== AMC4 Metacaspase-4 in Arabidopsis thaliana ==

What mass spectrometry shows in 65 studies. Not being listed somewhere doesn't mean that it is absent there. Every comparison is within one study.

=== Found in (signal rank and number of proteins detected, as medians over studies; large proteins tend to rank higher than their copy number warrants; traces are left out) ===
- cell suspension culture; rank 580 of 4800 (1 study)
- root; rank 660 of 4800 (7 studies, 200 to 3700)
- leaf epidermis; rank 600 of 3700 (1 study)
- leaf epidermis (Arabidopsis thaliana with Fusarium graminearum); rank 610 of 3600 (1 study)
- leaf trichomes; rank 310 of 940 (1 study)
- seedling; rank 770 of 3800 (19 studies, middle half 560 to 1000)
- whole plant; rank 970 of 4600 (5 studies, 790 to 1800)
- leaf; rank 880 of 2600 (13 studies, middle half 680 to 970)
- shoot; rank 1400 of 4400 (5 studies, 600 to 4000)
- seedling (Arabidopsis thaliana with Actinacidiphila cocklensis); rank 1200 of 2400 (1 study)
- rosette; rank 1500 of 3800 (3 studies, 1500 to 2200)
- mature pollen; rank 1600 of 3700 (1 study)
- seedling (Arabidopsis thaliana with Actinacidiphila bryophytorum); rank 1300 of 2400 (1 study)
- cultured cells; rank 1600 of 3500 (3 studies, 1100 to 1700)
- seed; rank 2400 of 4600 (2 studies, 820 to 4000)

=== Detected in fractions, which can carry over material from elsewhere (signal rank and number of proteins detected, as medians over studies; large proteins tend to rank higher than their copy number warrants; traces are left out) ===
- leaf, endogenous peptides; rank 41 of 210 (1 study)
- seedling, heat-stable proteome; rank 87 of 650 (1 study)
- hypocotyl, cytosol; rank 370 of 2900 (1 study)
- cell suspension culture, soluble fraction; rank 550 of 6000 (1 study)
- chloroplasts; rank 780 of 3700 (1 study)
- leaf, membranes; rank 670 of 2600 (1 study)
- root, plasma membrane; rank 1400 of 4800 (1 study)
- seed, monosomes; rank 1900 of 6300 (1 study)

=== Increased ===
- leaves of 28-day-old Arabidopsis thaliana plants | pNHP1 line vs wild type | 1.5x (n=3)
- leaves of 28-day-old Arabidopsis thaliana plants | pNHP2 line vs wild type | 1.5x (n=3)
- seedlings of Arabidopsis thaliana Col-0 | 150 mM NaCl for 2 days vs untreated, in Col-0 | 2x (n=3)

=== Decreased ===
- roots of Arabidopsis thaliana seedlings | G. diazotrophicus PAL5 volatiles (21 days) vs no volatiles | 1.5x (n=3)
- seeds of Arabidopsis thaliana accession Cvi-0 vs seeds of Arabidopsis thaliana accession Col-0 | Cvi-0 vs Col-0, imbibed seeds, polysomal fraction | 2.2x (n=3)
- rof1 rof2 double mutant Arabidopsis thaliana seedlings vs wild-type Arabidopsis thaliana seedlings | rof1 rof2 double mutant vs wild type, both at 22 °C | 1.8x (n=3)

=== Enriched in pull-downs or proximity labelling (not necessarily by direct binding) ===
- transgenic Arabidopsis thaliana seedlings expressing TurboID fusions, grown 16 days on 14N or 15N medium | BIN2-YFP-TurboID vs YFP-YFP-TurboID proximity labeling | 2.4x (n=2)
- anti-GFP pull-downs from three-week-old Arabidopsis thaliana plants | SWP73B-YFP pull-down vs YFP-only control | 2x (n=6)
- anti-GFP pull-downs from three-week-old Arabidopsis thaliana plants | SWI3D-YFP pull-down vs YFP-only control | 2.2x (n=3)